## Diploid state maintenance protein chpA (NCU03087) in Neurospora crassa [V5IRK3]

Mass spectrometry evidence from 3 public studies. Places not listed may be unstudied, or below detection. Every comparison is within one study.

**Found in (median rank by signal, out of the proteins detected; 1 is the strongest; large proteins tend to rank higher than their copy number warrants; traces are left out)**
mycelium  rank 800 of 3600 (1 study)
conidia  rank 810 of 3600 (1 study)
cultured cells  rank 1000 of 3200 (2 studies, 900 to 1100)